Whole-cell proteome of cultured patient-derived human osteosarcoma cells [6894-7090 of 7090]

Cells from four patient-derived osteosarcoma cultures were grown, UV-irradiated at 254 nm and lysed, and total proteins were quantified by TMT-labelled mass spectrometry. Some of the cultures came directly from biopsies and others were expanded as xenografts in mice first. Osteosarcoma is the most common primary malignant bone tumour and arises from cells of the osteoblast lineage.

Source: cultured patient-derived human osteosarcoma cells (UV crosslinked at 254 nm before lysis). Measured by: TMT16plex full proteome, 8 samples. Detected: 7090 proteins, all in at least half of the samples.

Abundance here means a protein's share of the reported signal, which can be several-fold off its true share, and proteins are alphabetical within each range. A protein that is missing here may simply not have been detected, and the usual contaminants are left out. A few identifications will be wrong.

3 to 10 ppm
ADAMTS-like protein 1 (ADAMTSL1) [Q8N6G6]; Acid trehalase-like protein 1 (ATHL1) [E7EMA9]; Coiled-coil domain-containing protein 174 (CCDC174) [A0A087WYA9]; Cyclin-T2 (CCNT2) [O60583]; Cysteine-rich hydrophobic domain-containing protein 2 (CHIC2) [D6RDW7]; Sterol 26-hydroxylase, mitochondrial (CYP27A1) [Q02318]; Krueppel-like factor 16 (KLF16) [Q9BXK1]; E3 ubiquitin-protein ligase MARCHF7 (MARCHF7) [Q9H992]; MHC class I polypeptide-related sequence A (MICA) [Q29983]; MAGUK p55 subfamily member 7 (MPP7) [Q5T2T1]; InaD-like protein (PATJ) [Q8NI35]; Pleckstrin homology-like domain family A member 2 (PHLDA2) [Q53GA4].
Pleckstrin homology domain-containing family M member 1 (PLEKHM1) [Q9Y4G2]; Inactive tyrosine-protein kinase PRAG1 (PRAG1) [Q86YV5]; R3H domain-containing protein 2 (R3HDM2) [A0A0U1RRA6]; DNA repair and recombination protein RAD54B (RAD54B) [Q9Y620]; Helicase ARIP4 (RAD54L2) [H0Y760]; RNA-binding protein 41 (RBM41) [Q96IZ5]; SH3 domain-binding protein 5 (SH3BP5) [O60239]; E3 ubiquitin-protein ligase TTC3 (TTC3) [P53804]; Protein KIBRA (WWC1) [Q8IX03]; Protein yippee-like 5 (YPEL5) [P62699]; Zinc finger and SCAN domain-containing protein 18 (ZSCAN18) [A0A0C4DG78].

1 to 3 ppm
4-aminobutyrate aminotransferase, mitochondrial (ABAT) [H3BNQ7]; Protein ABHD18 (ABHD18) [B7WP89]; Short-chain-specific acyl-CoA dehydrogenase, mitochondrial (ACADS) [E9PE82]; A-kinase-interacting protein 1 (AKIP1) [B4DGE2]; Alpha-protein kinase 2 (ALPK2) [Q86TB3]; AMP deaminase 3 (AMPD3) [E9PKC5]; Ankyrin-2 (ANK2) [I6L894]; Ankyrin repeat domain-containing protein 46 (ANKRD46) [E5RFM7]; DNA-(apurinic or apyrimidinic site) endonuclease 2 (APEX2) [Q9UBZ4]; Rho GTPase-activating protein 23 (ARHGAP23) [Q9P227]; Axin-1 (AXIN1) [O15169]; UDP-GlcNAc:betaGal beta-1,3-N-acetylglucosaminyltransferase 9 (B3GNT9) [Q6UX72]; BAR/IMD domain-containing adapter protein 2-like 2 (BAIAP2L2) [Q6UXY1]; Protein PTHB1 (BBS9) [H7BZ69]; Carbonic anhydrase 5B, mitochondrial (CA5B) [C9JA11]; Cas scaffolding protein family member 4 (CASS4) [Q9NQ75]; Collagen and calcium-binding EGF domain-containing protein 1 (CCBE1) [A0A0A0MS88]; Cyclin-dependent kinase inhibitor 1B (CDKN1B) [P46527]; CUGBP Elav-like family member 5 (CELF5) [Q8N6W0]; Centrosomal protein of 63 kDa (CEP63) [Q96MT8].
Charged multivesicular body protein 4c (CHMP4C) [Q96CF2]; Clusterin associated protein 1, isoform CRA_a (CLUAP1) [I3L3S9]; Cyclic nucleotide-gated channel alpha-3 (CNGA3) [Q16281]; Connector enhancer of kinase suppressor of ras 3 (CNKSR3) [Q6P9H4]; Protein disulfide isomerase CRELD1 (CRELD1) [Q96HD1]; Carboxy-terminal domain RNA polymerase II polypeptide A small phosphatase 2 (CTDSP2) [A0A087WWW2]; Death-associated protein kinase 1 (DAPK1) [P53355]; Probable ATP-dependent RNA helicase DDX60 (DDX60) [Q8IY21]; DEP domain-containing mTOR-interacting protein (DEPTOR) [Q8TB45]; DNA fragmentation factor subunit beta (DFFB) [B4DZS0]; Protein dispatched homolog 3 (DISP3) [Q9P2K9]; DNA (cytosine-5)-methyltransferase 3B (DNMT3B) [Q9UBC3]; Zinc finger protein DPF3 (DPF3) [Q92784]; ER degradation-enhancing alpha-mannosidase-like protein 1 (EDEM1) [Q92611]; EGF-containing fibulin-like extracellular matrix protein 1 (EFEMP1) [A0A0U1RQV3]; Ethanolaminephosphotransferase 1 (EPT1) [A0A087WW58]; EVI5-like protein (EVI5L) [Q96CN4]; Protein FAM134C (FAM134C) [K7EQI9]; Protein FAM193A (FAM193A) [E7EUR8]; Fanconi anemia group A protein (FANCA) [O15360].
Fanconi anemia group B protein (FANCB) [Q8NB91]; FAST kinase domain-containing protein 3, mitochondrial (FASTKD3) [Q14CZ7]; F-box/LRR-repeat protein 12 (FBXL12) [Q9NXK8]; Fizzy-related protein homolog (FZR1) [K7EQT1]; GAS2-like protein 1 (GAS2L1) [A0A5E8]; Glutathione hydrolase 5 proenzyme (GGT5) [P36269]; GTPase IMAP family member 4 (GIMAP4) [G5E9W9]; Glutaredoxin-related protein 5, mitochondrial (GLRX5) [Q86SX6]; Glycosyltransferase 8 domain-containing protein 2 (GLT8D2) [Q9H1C3]; GEM-interacting protein (GMIP) [Q9P107]; Guanine nucleotide-binding protein G(i) subunit alpha-1 (GNAI1) [P63096]; Glycerol-3-phosphate acyltransferase 1, mitochondrial (GPAM) [Q5VW52]; Integral membrane protein GPR180 (GPR180) [Q86V85]; Growth factor receptor-bound protein 10 (GRB10) [C9JTW6]; Homocysteine-responsive endoplasmic reticulum-resident ubiquitin-like domain member 1 protein (HERPUD1) [Q15011]; Serine protease HTRA3 (HTRA3) [P83110]; Intraflagellar transport protein 57 homolog (IFT57) [C9JB84]; Interleukin-17 receptor A (IL17RA) [Q96F46]; Integral membrane protein 2C (ITM2C) [C9JG41]; Protein Jade-3 (JADE3) [Q92613].
Histone acetyltransferase (KAT5) [E9PJI1]; KATNB1-like protein 1 (KATNBL1) [H0YL62]; BTB/POZ domain-containing protein KCTD9 (KCTD9) [Q7L273]; ER lumen protein-retaining receptor 1 (KDELR1) [P24390]; Histone-lysine N-methyltransferase KMT5B (KMT5B) [Q4FZB7]; LIM domain kinase 1 (LIMK1) [E9PC47]; Lysyl oxidase homolog 4 (LOXL4) [Q96JB6]; Low-density lipoprotein receptor-related protein 10 (LRP10) [Q7Z4F1]; Low-density lipoprotein receptor-related protein 12 (LRP12) [Q9Y561]; Low-density lipoprotein receptor-related protein 4 (LRP4) [O75096]; Lipolysis-stimulated lipoprotein receptor (LSR) [Q86X29]; MBT domain-containing protein 1 (MBTD1) [Q05BQ5]; MDS1 and EVI1 complex locus protein EVI1 (MECOM) [A0A0C3SFZ7]; tRNA N(3)-cytidine methyltransferase METTL2A (METTL2A) [Q96IZ6]; Molybdate-anion transporter (MFSD5) [Q6N075]; Methylmalonic aciduria type A protein, mitochondrial (MMAA) [D6RIS5]; MORF4 family-associated protein 1 (MRFAP1) [A0A087WTY9]; Musculin (MSC) [O60682]; Mitochondrial ribosome-associated GTPase 2 (MTG2) [Q5JXJ0]; SOSS complex subunit B1 (NABP2) [Q9BQ15].
Nuclear factor 1 (NFIB) [A0A0A0MRX8]; Nodal modulator 1 (NOMO1) [A0A087X117]; Carboxyl-terminal PDZ ligand of neuronal nitric oxide synthase protein (NOS1AP) [O75052]; Probable aminopeptidase NPEPL1 (NPEPL1) [H0YEP3]; Nitrogen permease regulator 3-like protein (NPRL3) [B7Z6Q0]; Histone-lysine N-methyltransferase, H3 lysine-36 specific (NSD1) [Q96L73]; Palmdelphin (PALMD) [Q9NP74]; Inactive serine protease PAMR1 (PAMR1) [A0A087WUR8]; Protocadherin gamma-A11 (PCDHGA11) [Q9Y5H2]; 6-phosphofructo-2-kinase/fructose-2,6-bisphosphatase 4 (PFKFB4) [Q16877]; Serine/threonine-protein kinase N3 (PKN3) [Q6P5Z2]; Plakophilin-2 (PKP2) [B8QGS9]; Pleckstrin homology domain-containing family J member 1 (PLEKHJ1) [K7EIW9]; Protein phosphatase 1 regulatory subunit 14B (PPP1R14B) [Q96C90]; Cell cycle checkpoint control protein RAD9A (RAD9A) [Q99638]; RAB6A-GEF complex partner protein 2 (RGP1) [Q92546]; Rho-related GTP-binding protein RhoB (RHOB) [P62745]; RILP-like protein 2 (RILPL2) [Q969X0]; E3 ubiquitin-protein ligase RNF170 (RNF170) [Q96K19]; E3 ubiquitin-protein ligase RNFT1 (RNFT1) [Q5M7Z0].
Semaphorin-5A (SEMA5A) [D6RAF4]; Sentrin-specific protease 5 (SENP5) [Q96HI0]; Serine incorporator 1 (SERINC1) [Q9NRX5]; Serine incorporator 5 (SERINC5) [A0A0A0MTB0]; Serine/threonine-protein kinase Sgk3 (SGK3) [E5RHX2]; SH2B adapter protein 1 (SH2B1) [Q9NRF2]; Solute carrier family 22 (Organic cation transporter), member 18, isoform CRA_a (SLC22A18) [A0A024RCG2]; Solute carrier family 2, facilitated glucose transporter member 3 (SLC2A3) [P11169]; Zinc transporter ZIP1 (SLC39A1) [Q5T4K2]; Electrogenic sodium bicarbonate cotransporter 1 (SLC4A4) [Q9Y6R1]; Transcription factor SOX-13 (SOX13) [H0YDQ5]; Transcription factor SOX-4 (SOX4) [Q06945]; Transcription factor Sp1 (SP1) [P08047]; Transcription factor Sp3 (SP3) [Q02447]; Testican-1 (SPOCK1) [A0A0A0MQX7]; Protein sprouty homolog 2 (SPRY2) [A0A0A0MTG9]; Single-stranded DNA-binding protein 4 (SSBP4) [Q9BWG4]; TBC1 domain family member 8 (TBC1D8) [J3KQ40]; Transcription elongation factor A protein 3 (TCEA3) [O75764]; Telomerase protein component 1 (TEP1) [G3V5X7].
Rho guanine nucleotide exchange factor TIAM1 (TIAM1) [Q13009]; Poly [ADP-ribose] polymerase (TNKS) [E7EQ52]; Transient receptor potential cation channel subfamily M member 4 (TRPM4) [Q8TD43]; Tubulin polyglutamylase TTLL4 (TTLL4) [E7EX20]; Tumor suppressor candidate gene 1 protein (TUSC1) [Q2TAM9]; Ubiquinol-cytochrome c reductase complex assembly factor 4 (UQCC4) [Q4G0I0]; UV-stimulated scaffold protein A (UVSSA) [Q2YD98]; Xylosyltransferase 1 (XYLT1) [Q86Y38]; Endoribonuclease ZC3H12A (ZC3H12A) [Q5D1E8]; Zinc finger protein 16 (ZNF16) [P17020]; Zinc finger protein 280D (ZNF280D) [H0YL38]; Zinc finger protein 3 (ZNF3) [P17036]; Zinc finger protein 48 (ZNF48) [Q96MX3]; Zinc finger protein 561 (ZNF561) [A8KAD9]; Zinc finger protein ZXDC (ZXDC) [Q2QGD7].

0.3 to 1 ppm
A disintegrin and metalloproteinase with thrombospondin motifs 12 (ADAMTS12) [P58397]; Androgen-induced gene 1 protein (AIG1) [A0A0A0MRA1]; Ankyrin repeat domain-containing protein 12 (ANKRD12) [Q6UB98]; DNA dC->dU-editing enzyme APOBEC-3D (APOBEC3D) [Q96AK3]; ADP-ribosylation factor-like protein 13B (ARL13B) [Q3SXY8]; CD99 antigen-like protein 2 (CD99L2) [A0A0U1RQT8]; CBY1-interacting BAR domain-containing protein 1 (CIBAR1) [A1XBS5]; Discs, large homolog 3 (Neuroendocrine-dlg, Drosophila), isoform CRA_b (DLG3) [Q5JUW8]; Homeobox protein DLX-6 (DLX6) [G3V471]; Glutamate-rich protein 1 (ERICH1) [Q86X53]; Steroid hormone receptor ERR1 (ESRRA) [H0YGT3]; FTS and Hook-interacting protein (FAM160A2) [E9PJK5]; Extracellular serine/threonine protein kinase FAM20C (FAM20C) [Q8IXL6]; FERM and PDZ domain-containing protein 3 (FRMPD3) [A0A0A0MSP7]; Transcriptional activator GLI3 (GLI3) [P10071].
Voltage-gated hydrogen channel 1 (HVCN1) [Q96D96]; Insulin receptor (INSR) [P06213]; Lysyl oxidase homolog 3 (LOXL3) [B8ZZT6]; Phosphatidate phosphatase LPIN3 (LPIN3) [Q9BQK8]; Latent-transforming growth factor beta-binding protein 3 (LTBP3) [E9PKW1]; Maestro heat-like repeat-containing protein family member 1 (MROH1) [E9PHY8]; Neurobeachin (NBEA) [A0A0D9SF28]; NADPH-dependent diflavin oxidoreductase 1 (NDOR1) [Q9UHB4]; Serine/threonine-protein kinase Nek4 (NEK4) [E7EX48]; Apoptosis-stimulating of p53 protein 1 (PPP1R13B) [Q96KQ4]; Proline-rich protein 3 (PRR3) [P79522]; Protein tyrosine phosphatase domain-containing protein 1 (PTPDC1) [A0A087WTF0]; Retinol binding protein 1, cellular (RBP1) [A0A0A0MQT0]; Zinc transporter SLC39A7 (SLC39A7) [A0A087WTX2]; Sprouty-related, EVH1 domain-containing protein 2 (SPRED2) [C9JG63].
Sulfatase-modifying factor 1 (SUMF1) [E9PF05]; Ubiquitin carboxyl-terminal hydrolase 54 (USP54) [Q70EL1]; Endoribonuclease YbeY (YBEY) [P58557]; Zinc finger and BTB domain-containing protein 24 (ZBTB24) [O43167]; Zinc finger protein 444 (ZNF444) [Q8N0Y2]; Zinc finger protein 516 (ZNF516) [Q92618]; Zinc finger protein 827 (ZNF827) [Q17R98]; Zinc finger-containing ubiquitin peptidase 1 (ZUP1) [Q96AP4].

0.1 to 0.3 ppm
Mas-related G-protein coupled receptor member F (MRGPRF) [Q96AM1].